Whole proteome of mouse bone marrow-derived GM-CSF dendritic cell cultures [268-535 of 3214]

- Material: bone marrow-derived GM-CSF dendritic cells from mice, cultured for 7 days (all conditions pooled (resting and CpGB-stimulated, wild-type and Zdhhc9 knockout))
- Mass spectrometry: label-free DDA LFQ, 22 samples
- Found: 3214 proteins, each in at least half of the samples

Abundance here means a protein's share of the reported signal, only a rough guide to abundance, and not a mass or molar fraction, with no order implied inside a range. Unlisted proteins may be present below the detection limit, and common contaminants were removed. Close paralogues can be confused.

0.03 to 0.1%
- Aaas [P58742]
- Abracl [Q4KML4]
- Acaa1a/Acaa1b [Q921H8]
- Acat1 [Q8QZT1]
- Acly [Q91V92]
- Acot7 [Q91V12]
- Aldh9a1 [Q9JLJ2]
- Alyref/Alyref2 [O08583]
- Anp32a [O35381]
- Anp32b [Q9EST5]
- Anp32e [P97822]
- Anpep [P97449]
- Anxa11 [P97384]
- Anxa3 [O35639]
- Anxa7 [Q07076]
- Arl8a [Q8VEH3]
- Atic [Q9CWJ9]
- Atp1a1 [Q8VDN2]
- Atp2a2 [O55143]
- Atp5f1c [Q91VR2]
- Atp5f1d [Q9D3D9]
- Atp5me [Q06185]
- Atp5mf [P56135]
- Atp5pb [Q9CQQ7]
- Atp5pd [Q9DCX2]
- Atp5po [Q9DB20]
- Atp6v1b2 [P62814]
- Atp6v1e1 [P50518]
- Atp6v1g1 [Q9CR51]
- Atp6v1h [Q8BVE3]
- B2m [P01887]
- Bcap31 [Q61335]
- Bzw2 [Q91VK1]
- C1qbp [O35658]
- Ca2 [P00920]
- Cat [P24270]
- Cct2 [P80314]
- Cct4 [P80315]
- Cct5 [P80316]
- Cct6a [P80317]
- Cct7 [P80313]
- Cct8 [P42932]
- Cd36 [Q08857]
- Cd44 [P15379]
- Cdc37 [Q61081]
- Colgalt1 [Q8K297]
- Copb1 [Q9JIF7]
- Copb2 [O55029]
- Coro1b [Q9WUM3]
- Coro1c [Q9WUM4]
- Cox5a [P12787]
- Cox6c [Q9CPQ1]
- Cst3 [P21460]
- Ctsa [P16675]
- Ctsc [P97821]
- Cyb5b [Q9CQX2]
- Cycs [P62897]
- Dars1 [Q922B2]
- Dbnl [Q62418]
- Ddost [O54734]
- Ddt [O35215]
- Ddx39b [Q9Z1N5]
- Dld [O08749]
- Dlst [Q9D2G2]
- Dnajb11 [Q99KV1]
- Dync1h1 [Q9JHU4]
- Eef1b [O70251]
- Eef1d [P57776]
- Efhd2 [Q9D8Y0]
- Eif1ax/Eif1a [Q8BMJ3]
- Eif2s3x [Q9Z0N1]
- Ero1a [Q8R180]
- Erp29 [P57759]
- Erp44 [Q9D1Q6]
- Etfa [Q99LC5]
- Etfb [Q9DCW4]
- Ezr [P26040]
- Fasn [P19096]
- Fbl [P35550]
- Fcer1g [P20491]
- Fdps [Q920E5]
- Fermt3 [Q8K1B8]
- Fh [P97807]
- G6pdx [Q00612]
- Ganab [Q8BHN3]
- Glipr2 [Q9CYL5]
- Glyr1 [Q922P9]
- Gm2a [Q60648]
- Gnb1 [P62874]
- Got2 [P05202]
- Gpd2 [Q64521]
- Gpnmb [Q99P91]
- Gsr [P47791]
- Gsto1 [O09131]
- Gusb [P12265]
- H2-DMa [P28078]
- H2-Eb1 [P20040]
- H2-K1 [P01901]
- Hadha [Q8BMS1]
- Hcls1 [P49710]
- Hexb [P20060]
- Hint1 [P70349]
- Hm13 [Q9D8V0]
- Hnrnpa1 [P49312]
- Hnrnpab [Q99020]
- Hnrnpc [Q9Z204]
- Hnrnpf [Q9Z2X1]
- Hnrnpm [Q9D0E1]
- Hsd17b11 [Q9EQ06]
- Hsd17b4 [P51660]
- Hspa4 [Q61316]
- Hvcn1 [Q3U2S8]
- Hyou1 [Q9JKR6]
- Idh3a [Q9D6R2]
- Ifitm3 [Q9CQW9]
- Iqgap2 [Q3UQ44]
- Kctd12 [Q6WVG3]
- Khdrbs1 [Q60749]
- Kpnb1 [P70168]
- Lasp1 [Q61792]
- Lmna [P48678]
- Lmnb1 [P14733]
- Lrrc59 [Q922Q8]
- Mapre1 [Q61166]
- Marcks [P26645]
- Marcksl1 [P28667]
- Mdh1 [P14152]
- Metap2 [O08663]
- Mif [P34884]
- Mlec [Q6ZQI3]
- Mtco2 [P00405]
- Mvp [Q9EQK5]
- Naca [Q60817]
- Nans [Q99J77]
- Nap1l4 [Q78ZA7]
- Nars1 [Q8BP47]
- Ncf1 [Q09014]
- Ncf2 [O70145]
- Niban1 [Q3UW53]
- Nucb1 [Q02819]
- Ostf1 [Q62422]
- Oxct1 [Q9D0K2]
- Pa2g4 [P50580]
- Pabpc1 [P29341]
- Pak2 [Q8CIN4]
- Pcna [P17918]
- Pdhb [Q9D051]
- Pebp1 [P70296]
- Pfkp [Q9WUA3]
- Phb1 [P67778]
- Phb2 [O35129]
- Phgdh [Q61753]
- Plec [Q9QXS1]
- Plek [Q9JHK5]
- Plet1 [Q8VEN2]
- Plgrkt [Q9D3P8]
- Plin3 [Q9DBG5]
- Pnp [P23492]
- Ppp1ca [P62137]
- Ppp2r1a [Q76MZ3]
- Prdx6 [O08709]
- Prkcd [P28867]
- Psma1 [Q9R1P4]
- Psma3 [O70435]
- Psma4 [Q9R1P0]
- Psma6 [Q9QUM9]
- Psma7 [Q9Z2U0]
- Psmb1 [O09061]
- Psmb2 [Q9R1P3]
- Psmb4 [P99026]
- Psmc3 [O88685]
- Psmd2 [Q8VDM4]
- Psme1 [P97371]
- Psme2 [P97372]
- Ptges3 [Q9R0Q7]
- Ptpn1 [P35821]
- Ptprc [P06800]
- Pygl [Q9ET01]
- Rab1a [P62821]
- Rab2a [P53994]
- Rab43 [Q8CG50]
- Rab5c [P35278]
- Rab8a [P55258]
- Rab8b [P61028]
- Ranbp1 [P34022]
- Rpl11 [Q9CXW4]
- Rpl13 [P47963]
- Rpl13a [P19253]
- Rpl18a [P62717]
- Rpl19 [P84099]
- Rpl23 [P62830]
- Rpl26 [P61255]
- Rpl34 [Q9D1R9]
- Rpl9 [P51410]
- Rpn1 [Q91YQ5]
- Rps10 [P63325]
- Rps16 [P14131]
- Rps18 [P62270]
- Rps19 [Q9CZX8]
- Rps21 [Q9CQR2]
- Rps24 [P62849]
- Rps27l [Q6ZWY3]
- Rps28 [P62858]
- Rps5 [P97461]
- Rps6ka3 [P18654]
- Rps7 [P62082]
- Rtn1 [Q8K0T0]
- Rtn4 [Q99P72]
- S100a10 [P08207]
- S100a11 [P50543]
- S100a6 [P14069]
- Samhd1 [Q60710]
- Scamp2 [Q9ERN0]
- Sdf2l1 [Q9ESP1]
- Sdha [Q8K2B3]
- Sdhb [Q9CQA3]
- Septin2 [P42208]
- Septin7 [O55131]
- Set [Q9EQU5]
- Sfpq [Q8VIJ6]
- Sh3bgrl [Q9JJU8]
- Slc25a4 [P48962]
- Slc3a2 [P10852]
- Snd1 [Q78PY7]
- Snrpd1 [P62315]
- Snrpd3 [P62320]
- Snx2 [Q9CWK8]
- Snx5 [Q9D8U8]
- Soat1 [Q61263]
- Sod2 [P09671]
- Spcs1 [Q9D958]
- Sqstm1 [Q64337]
- Sri [Q6P069]
- Srsf1 [Q6PDM2]
- Srsf2 [Q62093]
- Srsf3 [P84104]
- Srsf5 [O35326]
- Srsf7 [Q8BL97]
- Ssr1 [Q9CY50]
- Ssr4 [Q62186]
- St13 [Q99L47]
- Stip1 [Q60864]
- Surf4 [Q64310]
- Syk [P48025]
- Syncrip [Q7TMK9]
- Tardbp [Q921F2]
- Tcp1 [P11983]
- Tmed9 [Q99KF1]
- Tmpo [Q61033]
- Tmsb4x [P20065]
- Tpm4 [Q6IRU2]
- Tuba1c [P68373]
- Tuba4a [P68368]
- Tufm [Q8BFR5]
- Twf2 [Q9Z0P5]
- Ube2n [P61089]
- Uqcrc1 [Q9CZ13]
- Uqcrc2 [Q9DB77]
- Usp14 [Q9JMA1]
- Vamp8 [O70404]
- Vapa [Q9WV55]
- Vat1 [Q62465]
- Vps35 [Q9EQH3]
- Vta1 [Q9CR26]
- Ybx1 [P62960]
- Ywhab [Q9CQV8]
- Ywhaq [P68254]
- Zyx [Q62523]